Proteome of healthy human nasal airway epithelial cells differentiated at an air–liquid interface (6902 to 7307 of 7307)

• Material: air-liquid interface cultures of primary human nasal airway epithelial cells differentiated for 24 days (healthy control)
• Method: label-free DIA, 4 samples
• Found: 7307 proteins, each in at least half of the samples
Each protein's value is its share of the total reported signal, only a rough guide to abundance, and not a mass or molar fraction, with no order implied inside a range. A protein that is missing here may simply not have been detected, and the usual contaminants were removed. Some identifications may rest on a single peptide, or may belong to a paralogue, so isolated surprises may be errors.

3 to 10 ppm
• ABHD3, Phospholipase ABHD3 [Q8WU67]
• ACADL, Long-chain specific acyl-CoA dehydrogenase, mitochondrial [P28330]
• ACVR1, Activin receptor type-1 [Q04771]
• AMY2A/AMY1B/AMY1C/…, Pancreatic alpha-amylase [P04746]
• ANAPC2, Anaphase-promoting complex subunit 2 [Q9UJX6]
• ANO8, Anoctamin-8 [Q9HCE9]
• ANTXR1, Anthrax toxin receptor 1 [Q9H6X2]
• AP5M1, AP-5 complex subunit mu-1 [Q9H0R1]
• ARL5B, ADP-ribosylation factor-like protein 5B [Q96KC2]
• ATRIP, ATR-interacting protein [Q8WXE1]
• BET1, BET1 homolog [O15155]
• BRD9, Bromodomain-containing protein 9 [Q9H8M2]
• C19orf12, Protein C19orf12 [Q9NSK7]
• C2CD2, C2 domain-containing protein 2 [Q9Y426]
• CAMKK2, Calcium/calmodulin-dependent protein kinase kinase 2 [Q96RR4]
• CATIP, Ciliogenesis-associated TTC17-interacting protein [Q7Z7H3]
• CBLC, E3 ubiquitin-protein ligase CBL-C [Q9ULV8]
• CCND1, G1/S-specific cyclin-D1 [P24385]
• CD99L2, CD99 antigen-like protein 2 [Q8TCZ2]
• CDC20B, Cell division cycle protein 20 homolog B [Q86Y33]
• CDC42EP3, Cdc42 effector protein 3 [Q9UKI2]
• CELF2, CUGBP Elav-like family member 2 [O95319]
• CFAP157, Cilia- and flagella-associated protein 157 [Q5JU67]
• CFAP95, Cilia- and flagella-associated protein 95 [Q5VTT2]
• CIZ1, Cip1-interacting zinc finger protein [Q9ULV3]
• CLCN3, H(+)/Cl(-) exchange transporter 3 [P51790]
• CTNNBIP1, Beta-catenin-interacting protein 1 [Q9NSA3]
• CYP2C18, Cytochrome P450 2C18 [P33260]
• DDX31, ATP-dependent DNA helicase DDX31 [Q9H8H2]
• DUSP11, RNA/RNP complex-1-interacting phosphatase [O75319]
• ELL2, RNA polymerase II elongation factor ELL2 [O00472]
• ENO4, Enolase 4 [A6NNW6]
• FADS2, Acyl-CoA 6-desaturase [O95864]
• FBXO2, F-box only protein 2 [Q9UK22]
• FEM1B, Protein fem-1 homolog B [Q9UK73]
• FERMT2, Fermitin family homolog 2 [Q96AC1]
• FHIP2B, FHF complex subunit HOOK-interacting protein 2B [Q86V87]
• FLCN, Folliculin [Q8NFG4]
• GJB2, Gap junction beta-2 protein [P29033]
• GLB1L2, Beta-galactosidase-1-like protein 2 [Q8IW92]
• GLMN, Glomulin [Q92990]
• GPATCH4, G patch domain-containing protein 4 [Q5T3I0]
• GPR157, G-protein coupled receptor 157 [Q5UAW9]
• HDAC4, Histone deacetylase 4 [P56524]
• HEATR6, HEAT repeat-containing protein 6 [Q6AI08]
• HERC1, Probable E3 ubiquitin-protein ligase HERC1 [Q15751]
• HERPUD2, Homocysteine-responsive endoplasmic reticulum-resident ubiquitin-like domain member 2 protein [Q9BSE4]
• HPDL, 4-hydroxyphenylpyruvate dioxygenase-like protein [Q96IR7]
• IFIH1, Interferon-induced helicase C domain-containing protein 1 [Q9BYX4]
• IFIT2, Interferon-induced protein with tetratricopeptide repeats 2 [P09913]
• ILDR1, Immunoglobulin-like domain-containing receptor 1 [Q86SU0]
• ILRUN, Protein ILRUN [Q9H6K1]
• ING1, Inhibitor of growth protein 1 [Q9UK53]
• IREB2, Iron-responsive element-binding protein 2 [P48200]
• JAG1, Protein jagged-1 [P78504]
• JMY, Junction-mediating and -regulatory protein [Q8N9B5]
• KCTD15, BTB/POZ domain-containing protein KCTD15 [Q96SI1]
• KDELR2, ER lumen protein-retaining receptor 2 [P33947]
• KIAA1143, Uncharacterized protein KIAA1143 [Q96AT1]
• KIF24, Kinesin-like protein KIF24 [Q5T7B8]
• KLRG2, Killer cell lectin-like receptor subfamily G member 2 [A4D1S0]
• LIN54, Protein lin-54 homolog [Q6MZP7]
• LTBR, Tumor necrosis factor receptor superfamily member 3 [P36941]
• MAPK7, Mitogen-activated protein kinase 7 [Q13164]
• MCRS1, Microspherule protein 1 [Q96EZ8]
• MDK, Midkine [P21741]
• MED21, Mediator of RNA polymerase II transcription subunit 21 [Q13503]
• MITD1, MIT domain-containing protein 1 [Q8WV92]
• MLLT6, Protein AF-17 [P55198]
• MRPL57, Large ribosomal subunit protein mL63 [Q9BQC6]
• MT-ND2, NADH-ubiquinone oxidoreductase chain 2 [P03891]
• NFIX, Nuclear factor 1 X-type [Q14938]
• NGFR, Tumor necrosis factor receptor superfamily member 16 [P08138]
• NUDT1, Oxidized purine nucleoside triphosphate hydrolase [P36639]
• OLFML2A, Olfactomedin-like protein 2A [Q68BL7]
• OR6C65/OR6C76/OR6C4, Olfactory receptor 6C65 [A6NJZ3]
• ORC4, Origin recognition complex subunit 4 [O43929]
• PCMTD2, Protein-L-isoaspartate O-methyltransferase domain-containing protein 2 [Q9NV79]
• PKN1, Serine/threonine-protein kinase N1 [Q16512]
• PLPP1, Phospholipid phosphatase 1 [O14494]
• POM121, Nuclear envelope pore membrane protein POM 121 [Q96HA1]
• PPIL6, Probable inactive peptidyl-prolyl cis-trans isomerase-like 6 [Q8IXY8]
• PRICKLE3, Prickle planar cell polarity protein 3 [O43900]
• PRKX, cAMP-dependent protein kinase catalytic subunit PRKX [P51817]
• PRR4, Proline-rich protein 4 [Q16378]
• RAD17, Cell cycle checkpoint protein RAD17 [O75943]
• RAI1, Retinoic acid-induced protein 1 [Q7Z5J4]
• RAPGEF6, Rap guanine nucleotide exchange factor 6 [Q8TEU7]
• RBMY1E, RNA-binding motif protein, Y chromosome, family 1 member E [A6NEQ0]
• RELB, Transcription factor RelB [Q01201]
• RMND1, Required for meiotic nuclear division protein 1 homolog [Q9NWS8]
• RND3, Rho-related GTP-binding protein RhoE [P61587]
• RNF149, E3 ubiquitin-protein ligase RNF149 [Q8NC42]
• RPUSD3, Mitochondrial mRNA pseudouridine synthase RPUSD3 [Q6P087]
• RYBP, RING1 and YY1-binding protein [Q8N488]
• S1PR5, Sphingosine 1-phosphate receptor 5 [Q9H228]
• SAP30, Histone deacetylase complex subunit SAP30 [O75446]
• SCN7A, Sodium channel protein type 7 subunit alpha [Q01118]
• SEC61A2, Protein transport protein Sec61 subunit alpha isoform 2 [Q9H9S3]
• SENP8, Sentrin-specific protease 8 [Q96LD8]
• SGK3, Serine/threonine-protein kinase Sgk3 [Q96BR1]
• SIRPA, Tyrosine-protein phosphatase non-receptor type substrate 1 [P78324]
• SLC25A44, Solute carrier family 25 member 44 [Q96H78]
• SLC43A3, Equilibrative nucleobase transporter 1 [Q8NBI5]
• SMPDL3B, Acid sphingomyelinase-like phosphodiesterase 3b [Q92485]
• SNAP47, Synaptosomal-associated protein 47 [Q5SQN1]
• SNX30, Sorting nexin-30 [Q5VWJ9]
• SPPL2B, Signal peptide peptidase-like 2B [Q8TCT7]
• STMP1, Short transmembrane mitochondrial protein 1 [E0CX11]
• STN1, CST complex subunit STN1 [Q9H668]
• SUZ12, Polycomb protein SUZ12 [Q15022]
• TBC1D1, TBC1 domain family member 1 [Q86TI0]
• TEX2, Testis-expressed protein 2 [Q8IWB9]
• TIMM10B, Mitochondrial import inner membrane translocase subunit Tim10 B [Q9Y5J6]
• TIMP2, Metalloproteinase inhibitor 2 [P16035]
• TMEM201, Transmembrane protein 201 [Q5SNT2]
• TNFAIP3, Tumor necrosis factor alpha-induced protein 3 [P21580]
• TOGARAM1, TOG array regulator of axonemal microtubules protein 1 [Q9Y4F4]
• TRIO, Triple functional domain protein [O75962]
• TSPYL4, Testis-specific Y-encoded-like protein 4 [Q9UJ04]
• TTPAL, Alpha-tocopherol transfer protein-like [Q9BTX7]
• TWSG1, Twisted gastrulation protein homolog 1 [Q9GZX9]
• UBE2J1, Ubiquitin-conjugating enzyme E2 J1 [Q9Y385]
• UIMC1, BRCA1-A complex subunit RAP80 [Q96RL1]
• USP20, Ubiquitin carboxyl-terminal hydrolase 20 [Q9Y2K6]
• UXS1, UDP-glucuronic acid decarboxylase 1 [Q8NBZ7]
• WASHC2C, WASH complex subunit 2C [Q9Y4E1]
• ZCCHC17, Zinc finger CCHC domain-containing protein 17 [Q9NP64]
• ZG16B, Pancreatic adenocarcinoma up-regulated factor [Q96DA0]
• ZNF511, Zinc finger protein 511 [Q8NB15]

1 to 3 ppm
• A0A1B0GUL7
• AADAC, Arylacetamide deacetylase [P22760]
• ABCD1, ATP-binding cassette sub-family D member 1 [P33897]
• ABCG2, Broad substrate specificity ATP-binding cassette transporter ABCG2 [Q9UNQ0]
• ACBD7, Acyl-CoA-binding domain-containing protein 7 [Q8N6N7]
• AGTPBP1, Cytosolic carboxypeptidase 1 [Q9UPW5]
• AKR7A3, Aldo-keto reductase family 7 member A3 [O95154]
• ALKBH4, Alpha-ketoglutarate-dependent dioxygenase alkB homolog 4 [Q9NXW9]
• ALOX5, Polyunsaturated fatty acid 5-lipoxygenase [P09917]
• ANKRD16, Ankyrin repeat domain-containing protein 16 [Q6P6B7]
• APH1A, Gamma-secretase subunit APH-1A [Q96BI3]
• APOE, Apolipoprotein E [P02649]
• APTX, Aprataxin [Q7Z2E3]
• ARV1, Protein ARV1 [Q9H2C2]
• ASAP1, Arf-GAP with SH3 domain, ANK repeat and PH domain-containing protein 1 [Q9ULH1]
• ATG4B, Cysteine protease ATG4B [Q9Y4P1]
• ATP13A3, Polyamine-transporting ATPase 13A3 [Q9H7F0]
• ATR, Serine/threonine-protein kinase ATR [Q13535]
• BCL2L15, Bcl-2-like protein 15 [Q5TBC7]
• BECN1, Beclin-1 [Q14457]
• BICRA, BRD4-interacting chromatin-remodeling complex-associated protein [Q9NZM4]
• BOD1, Biorientation of chromosomes in cell division protein 1 [Q96IK1]
• C3orf38, Uncharacterized protein C3orf38 [Q5JPI3]
• C7orf25, UPF0415 protein C7orf25 [Q9BPX7]
• C9orf72, Guanine nucleotide exchange factor C9orf72 [Q96LT7]
• CANT1, Soluble calcium-activated nucleotidase 1 [Q8WVQ1]
• CASKIN2, Caskin-2 [Q8WXE0]
• CBX6, Chromobox protein homolog 6 [O95503]
• CCDC126, Coiled-coil domain-containing protein 126 [Q96EE4]
• CCDC146, Coiled-coil domain-containing protein 146 [Q8IYE0]
• CCDC97, Coiled-coil domain-containing protein 97 [Q96F63]
• CD14, Monocyte differentiation antigen CD14 [P08571]
• CDC42EP1, Cdc42 effector protein 1 [Q00587]
• CDK19, Cyclin-dependent kinase 19 [Q9BWU1]
• CEP112, Centrosomal protein of 112 kDa [Q8N8E3]
• CEP83, Centrosomal protein of 83 kDa [Q9Y592]
• CEP85, Centrosomal protein of 85 kDa [Q6P2H3]
• CFAP418, Cilia- and flagella-associated protein 418 [Q96NL8]
• CHCHD7, Coiled-coil-helix-coiled-coil-helix domain-containing protein 7 [Q9BUK0]
• CHD1, Chromodomain-helicase-DNA-binding protein 1 [O14646]
• CHEK2, Serine/threonine-protein kinase Chk2 [O96017]
• CISD3, CDGSH iron-sulfur domain-containing protein 3, mitochondrial [P0C7P0]
• CLDN23, Claudin-23 [Q96B33]
• CLIP4, CAP-Gly domain-containing linker protein 4 [Q8N3C7]
• CNEP1R1, Nuclear envelope phosphatase-regulatory subunit 1 [Q8N9A8]
• CRELD1, Protein disulfide isomerase CRELD1 [Q96HD1]
• CRIPT, Cysteine-rich PDZ-binding protein [Q9P021]
• CTH, Cystathionine gamma-lyase [P32929]
• CTSO, Cathepsin O [P43234]
• CXCL16, C-X-C motif chemokine 16 [Q9H2A7]
• CXCL6, C-X-C motif chemokine 6 [P80162]
• CYB5R4, Cytochrome b5 reductase 4 [Q7L1T6]
• CYP1B1, Cytochrome P450 1B1 [Q16678]
• CYRIA, CYFIP-related Rac1 interactor A [Q9H0Q0]
• DALRD3, DALR anticodon-binding domain-containing protein 3 [Q5D0E6]
• DCK, Deoxycytidine kinase [P27707]
• DCUN1D5, DCN1-like protein 5 [Q9BTE7]
• DDO, D-aspartate oxidase [Q99489]
• DIXDC1, Dixin [Q155Q3]
• DMKN, Dermokine [Q6E0U4]
• DPH1, 2-(3-amino-3-carboxypropyl)histidine synthase subunit 1 [Q9BZG8]
• DPH2, 2-(3-amino-3-carboxypropyl)histidine synthase subunit 2 [Q9BQC3]
• DSE, Dermatan-sulfate epimerase [Q9UL01]
• DSN1, Kinetochore-associated protein DSN1 homolog [Q9H410]
• DYNLT3, Dynein light chain Tctex-type 3 [P51808]
• DYNLT5, Dynein light chain Tctex-type 5 [Q8N7M0]
• EFS, Embryonal Fyn-associated substrate [O43281]
• EIF4EBP2, Eukaryotic translation initiation factor 4E-binding protein 2 [Q13542]
• FAM111A, Serine protease FAM111A [Q96PZ2]
• FAM13A, Protein FAM13A [O94988]
• FAM174B, Membrane protein FAM174B [Q3ZCQ3]
• FAM185A, Protein FAM185A [Q8N0U4]
• FAM83A, Protein FAM83A [Q86UY5]
• FBRS, Probable fibrosin-1 [Q9HAH7]
• FBXO11, F-box only protein 11 [Q86XK2]
• FOXJ3, Forkhead box protein J3 [Q9UPW0]
• FRS2, Fibroblast growth factor receptor substrate 2 [Q8WU20]
• GABARAPL1, Gamma-aminobutyric acid receptor-associated protein-like 1 [Q9H0R8]
• GMEB1, Glucocorticoid modulatory element-binding protein 1 [Q9Y692]
• GMPR, GMP reductase 1 [P36959]
• GPATCH1, G patch domain-containing protein 1 [Q9BRR8]
• GPATCH2, G patch domain-containing protein 2 [Q9NW75]
• GPBP1, Vasculin [Q86WP2]
• GPBP1L1, Vasculin-like protein 1 [Q9HC44]
• GPR155, Lysosomal cholesterol signaling protein [Q7Z3F1]
• GPRIN2, G protein-regulated inducer of neurite outgrowth 2 [O60269]
• GTF2H3, General transcription factor IIH subunit 3 [Q13889]
• HAUS1, HAUS augmin-like complex subunit 1 [Q96CS2]
• HDAC8, Histone deacetylase 8 [Q9BY41]
• HMBOX1, Homeobox-containing protein 1 [Q6NT76]
• HOMER1, Homer protein homolog 1 [Q86YM7]
• HSPA13, Heat shock 70 kDa protein 13 [P48723]
• HUS1, Checkpoint protein HUS1 [O60921]
• HYCC1, Hyccin [Q9BYI3]
• IDNK, Probable gluconokinase [Q5T6J7]
• IFNGR1, Interferon gamma receptor 1 [P15260]
• IL10RB, Interleukin-10 receptor subunit beta [Q08334]
• IL36A, Interleukin-36 alpha [Q9UHA7]
• ING3, Inhibitor of growth protein 3 [Q9NXR8]
• IPO11, Importin-11 [Q9UI26]
• JMJD6, Bifunctional arginine demethylase and lysyl-hydroxylase JMJD6 [Q6NYC1]
• KANSL2, KAT8 regulatory NSL complex subunit 2 [Q9H9L4]
• KCTD21, BTB/POZ domain-containing protein KCTD21 [Q4G0X4]
• KCTD5, BTB/POZ domain-containing protein KCTD5 [Q9NXV2]
• KDM3A, Lysine-specific demethylase 3A [Q9Y4C1]
• KIF4A, Chromosome-associated kinesin KIF4A [O95239]
• KLF13, Krueppel-like factor 13 [Q9Y2Y9]
• KLF16, Krueppel-like factor 16 [Q9BXK1]
• KLHDC8B, Kelch domain-containing protein 8B [Q8IXV7]
• LMF1, Lipase maturation factor 1 [Q96S06]
• LYPD3, Ly6/PLAUR domain-containing protein 3 [O95274]
• LYRM9, LYR motif-containing protein 9 [A8MSI8]
• MACROD2, ADP-ribose glycohydrolase MACROD2 [A1Z1Q3]
• MALSU1, Mitochondrial assembly of ribosomal large subunit protein 1 [Q96EH3]
• MAP2K5, Dual specificity mitogen-activated protein kinase kinase 5 [Q13163]
• MAP3K1, Mitogen-activated protein kinase kinase kinase 1 [Q13233]
• MAP3K11, Mitogen-activated protein kinase kinase kinase 11 [Q16584]
• MAPK8IP3, C-Jun-amino-terminal kinase-interacting protein 3 [Q9UPT6]
• MAPKAPK3, MAP kinase-activated protein kinase 3 [Q16644]
• MARF1, Meiosis regulator and mRNA stability factor 1 [Q9Y4F3]
• MATN2, Matrilin-2 [O00339]
• MCUB, Calcium uniporter regulatory subunit MCUb, mitochondrial [Q9NWR8]
• MED10, Mediator of RNA polymerase II transcription subunit 10 [Q9BTT4]
• MED6, Mediator of RNA polymerase II transcription subunit 6 [O75586]
• MFSD11, UNC93-like protein MFSD11 [O43934]
• MFSD14B, Hippocampus abundant transcript-like protein 1 [Q5SR56]
• MGAT5, Alpha-1,6-mannosylglycoprotein 6-beta-N-acetylglucosaminyltransferase A [Q09328]
• MKNK2, MAP kinase-interacting serine/threonine-protein kinase 2 [Q9HBH9]
• MON1A, Vacuolar fusion protein MON1 homolog A [Q86VX9]
• MPDU1, Mannose-P-dolichol utilization defect 1 protein [O75352]
• MUC13, Mucin-13 [Q9H3R2]
• NABP2, SOSS complex subunit B1 [Q9BQ15]
• NDEL1, Nuclear distribution protein nudE-like 1 [Q9GZM8]
• NDUFAF5, Arginine-hydroxylase NDUFAF5, mitochondrial [Q5TEU4]
• NKAPD1, Uncharacterized protein NKAPD1 [Q6ZUT1]
• NKTR, NK-tumor recognition protein [P30414]
• NRBF2, Nuclear receptor-binding factor 2 [Q96F24]
• NRCAM, Neuronal cell adhesion molecule [Q92823]
• NTN4, Netrin-4 [Q9HB63]
• NWD1, NACHT domain- and WD repeat-containing protein 1 [Q149M9]
• OSBP2, Oxysterol-binding protein 2 [Q969R2]
• PAOX, Peroxisomal N(1)-acetyl-spermine/spermidine oxidase [Q6QHF9]
• PASK, PAS domain-containing serine/threonine-protein kinase [Q96RG2]
• PATZ1, POZ-, AT hook-, and zinc finger-containing protein 1 [Q9HBE1]
• PAX9, Paired box protein Pax-9 [P55771]
• PDE8A, High affinity cAMP-specific and IBMX-insensitive 3',5'-cyclic phosphodiesterase 8A [O60658]
• PGAP4, GPI-N-acetylgalactosamine transferase PGAP4 [Q9BRR3]
• PGCKA1, PDCD10 and GCKIII kinases-associated protein 1 [Q8IY42]
• PNPLA2, Patatin-like phospholipase domain-containing protein 2 [Q96AD5]
• POLR1F, DNA-directed RNA polymerase I subunit RPA43 [Q3B726]
• POU3F3/POU3F2/POU3F4, POU domain, class 3, transcription factor 3 [P20264]
• PPP2CA, Serine/threonine-protein phosphatase 2A catalytic subunit alpha isoform [P67775]
• PPT2, Lysosomal thioesterase PPT2 [Q9UMR5]
• PTPN18, Tyrosine-protein phosphatase non-receptor type 18 [Q99952]
• PTPRG, Receptor-type tyrosine-protein phosphatase gamma [P23470]
• RAB11FIP4, Rab11 family-interacting protein 4 [Q86YS3]
• RAB29, Ras-related protein Rab-7L1 [O14966]
• RAB32, Ras-related protein Rab-32 [Q13637]
• RABGAP1L, Rab GTPase-activating protein 1-like [Q5R372]
• RASSF6, Ras association domain-containing protein 6 [Q6ZTQ3]
• RBM19, Probable RNA-binding protein 19 [Q9Y4C8]
• RBM45, RNA-binding protein 45 [Q8IUH3]
• RC3H1, Roquin-1 [Q5TC82]
• RHOB, Rho-related GTP-binding protein RhoB [P62745]
• RMND5A, E3 ubiquitin-protein transferase RMND5A [Q9H871]
• RNASEH2A, Ribonuclease H2 subunit A [O75792]
• RNF138, E3 ubiquitin-protein ligase RNF138 [Q8WVD3]
• RNF14, E3 ubiquitin-protein ligase RNF14 [Q9UBS8]
• RRAGB, Ras-related GTP-binding protein B [Q5VZM2]
• RUSC1, AP-4 complex accessory subunit RUSC1 [Q9BVN2]
• RWDD3, RWD domain-containing protein 3 [Q9Y3V2]
• S100A12, Protein S100-A12 [P80511]
• SAV1, Protein salvador homolog 1 [Q9H4B6]
• SCD, Stearoyl-CoA desaturase [O00767]
• SCLT1, Sodium channel and clathrin linker 1 [Q96NL6]
• SDHAF1, Succinate dehydrogenase assembly factor 1, mitochondrial [A6NFY7]
• SHKBP1, SH3KBP1-binding protein 1 [Q8TBC3]
• SLC26A6, Solute carrier family 26 member 6 [Q9BXS9]
• SLC35B3, Adenosine 3'-phospho 5'-phosphosulfate transporter 2 [Q9H1N7]
• SLC35C1, GDP-fucose transporter 1 [Q96A29]
• SLC9A6, Sodium/hydrogen exchanger 6 [Q92581]
• SLU7, Pre-mRNA-splicing factor SLU7 [O95391]
• SMARCAD1, SWI/SNF-related matrix-associated actin-dependent regulator of chromatin subfamily A containing DEAD/H box 1 [Q9H4L7]
• SMC1B, Structural maintenance of chromosomes protein 1B [Q8NDV3]
• SMIM7, Small integral membrane protein 7 [Q9BQ49]
• SMYD3, Histone-lysine N-methyltransferase SMYD3 [Q9H7B4]
• SNAPC4, snRNA-activating protein complex subunit 4 [Q5SXM2]
• SNX24, Sorting nexin-24 [Q9Y343]
• SOWAHB, Ankyrin repeat domain-containing protein SOWAHB [A6NEL2]
• SOX4, Transcription factor SOX-4 [Q06945]
• SPATA2, Spermatogenesis-associated protein 2 [Q9UM82]
• SPHK2, Sphingosine kinase 2 [Q9NRA0]
• SPRY1, Protein sprouty homolog 1 [O43609]
• SREBF1, Sterol regulatory element-binding protein 1 [P36956]
• SRSF8, Serine/arginine-rich splicing factor 8 [Q9BRL6]
• ST7, Suppressor of tumorigenicity 7 protein [Q9NRC1]
• STAT5A, Signal transducer and activator of transcription 5A [P42229]
• SUFU, Suppressor of fused homolog [Q9UMX1]
• SUMO3, Small ubiquitin-related modifier 3 [P55854]
• SUSD2, Sushi domain-containing protein 2 [Q9UGT4]
• TAF8, Transcription initiation factor TFIID subunit 8 [Q7Z7C8]
• TBL1X, F-box-like/WD repeat-containing protein TBL1X [O60907]
• TCAF1, TRPM8 channel-associated factor 1 [Q9Y4C2]
• TFAP2A, Transcription factor AP-2-alpha [P05549]
• TIMM8A, Mitochondrial import inner membrane translocase subunit Tim8 A [O60220]
• TIMM8B, Mitochondrial import inner membrane translocase subunit Tim8 B [Q9Y5J9]
• TMCC3, Transmembrane and coiled-coil domain protein 3 [Q9ULS5]
• TMEM131, Transmembrane protein 131 [Q92545]
• TMEM14C, Transmembrane protein 14C [Q9P0S9]
• TMEM51, Transmembrane protein 51 [Q9NW97]
• TMEM63C, Osmosensitive cation channel TMEM63C [Q9P1W3]
• TOMM40L, Mitochondrial import receptor subunit TOM40B [Q969M1]
• TRAF7, E3 ubiquitin-protein ligase TRAF7 [Q6Q0C0]
• TRIM68, E3 ubiquitin-protein ligase TRIM68 [Q6AZZ1]
• TRMU, Mitochondrial tRNA-specific 2-thiouridylase 1 [O75648]
• TTC33, Tetratricopeptide repeat protein 33 [Q6PID6]
• TUT1, Speckle targeted PIP5K1A-regulated poly(A) polymerase [Q9H6E5]
• TXNDC11, Thioredoxin domain-containing protein 11 [Q6PKC3]
• UBA52, Ubiquitin-ribosomal protein eL40 fusion protein [P62987]
• UQCC5, Ubiquinol-cytochrome c reductase complex assembly factor 5 [Q8WVI0]
• URGCP, Up-regulator of cell proliferation [Q8TCY9]
• UTP15, U3 small nucleolar RNA-associated protein 15 homolog [Q8TED0]
• UTP6, U3 small nucleolar RNA-associated protein 6 homolog [Q9NYH9]
• VKORC1, Vitamin K epoxide reductase complex subunit 1 [Q9BQB6]
• VSIR, V-type immunoglobulin domain-containing suppressor of T-cell activation [Q9H7M9]
• WASH6P, WAS protein family homolog 6 [Q9NQA3]
• WDR83OS, PAT complex subunit Asterix [Q9Y284]
• WDSUB1, WD repeat, SAM and U-box domain-containing protein 1 [Q8N9V3]
• YBX2, Y-box-binding protein 2 [Q9Y2T7]
• YEATS2, YEATS domain-containing protein 2 [Q9ULM3]
• YIPF1, Protein YIPF1 [Q9Y548]
• YJU2, Splicing factor YJU2 [Q9BW85]
• ZFAND6, AN1-type zinc finger protein 6 [Q6FIF0]
• ZKSCAN8, Zinc finger protein with KRAB and SCAN domains 8 [Q15776]
• ZNF264, Zinc finger protein 264 [O43296]
• ZNF3, Zinc finger protein 3 [P17036]
• ZNF460, Zinc finger protein 460 [Q14592]
• ZNF644, Zinc finger protein 644 [Q9H582]
• ZYG11B, Protein zyg-11 homolog B [Q9C0D3]

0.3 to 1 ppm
• ABCG1, ATP-binding cassette sub-family G member 1 [P45844]
• ALAS1, 5-aminolevulinate synthase, non-specific, mitochondrial [P13196]
• ANXA6, Annexin A6 [P08133]
• ARMCX2, Armadillo repeat-containing X-linked protein 2 [Q7L311]
• B4GALT7, Beta-1,4-galactosyltransferase 7 [Q9UBV7]
• CEP44, Centrosomal protein of 44 kDa [Q9C0F1]
• DMBT1, Scavenger receptor cysteine-rich domain-containing protein DMBT1 [Q9UGM3]
• DOLPP1, Dolichyldiphosphatase 1 [Q86YN1]
• E4F1, Transcription factor E4F1 [Q66K89]
• ERICH1, Glutamate-rich protein 1 [Q86X53]
• GIGYF1, GRB10-interacting GYF protein 1 [O75420]
• GSTCD, Glutathione S-transferase C-terminal domain-containing protein [Q8NEC7]
• HAL, Histidine ammonia-lyase [P42357]
• HOATZ, Cilia- and flagella-associated protein HOATZ [Q6PI97]
• HTRA1, Serine protease HTRA1 [Q92743]
• ID1, DNA-binding protein inhibitor ID-1 [P41134]
• IFRD1, Interferon-related developmental regulator 1 [O00458]
• KLK8, Kallikrein-8 [O60259]
• LRIF1, Ligand-dependent nuclear receptor-interacting factor 1 [Q5T3J3]
• MED27, Mediator of RNA polymerase II transcription subunit 27 [Q6P2C8]
• MMP13, Collagenase 3 [P45452]
• MTARC1, Mitochondrial amidoxime-reducing component 1 [Q5VT66]
• NCOA7, Nuclear receptor coactivator 7 [Q8NI08]
• NTHL1, Endonuclease III-like protein 1 [P78549]
• PADI2, Protein-arginine deiminase type-2 [Q9Y2J8]
• PLPP6, Polyisoprenoid diphosphate/phosphate phosphohydrolase PLPP6 [Q8IY26]
• PPP1R12B, Protein phosphatase 1 regulatory subunit 12B [O60237]
• SEMA4D, Semaphorin-4D [Q92854]
• SLC29A3, Equilibrative nucleoside transporter 3 [Q9BZD2]
• SPDYA, Speedy protein A [Q5MJ70]
• ST3GAL1, CMP-N-acetylneuraminate-beta-galactosamide-alpha-2,3-sialyltransferase 1 [Q11201]
• SYT17, Synaptotagmin-17 [Q9BSW7]
• TGFB2, Transforming growth factor beta-2 proprotein [P61812]
• TMEM256, Transmembrane protein 256 [Q8N2U0]
• TPGS2, Tubulin polyglutamylase complex subunit 2 [Q68CL5]
• UQCC6, Ubiquinol-cytochrome c reductase complex assembly factor 6 [Q69YU5]

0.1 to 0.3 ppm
• LZTR1, Leucine-zipper-like transcriptional regulator 1 [Q8N653]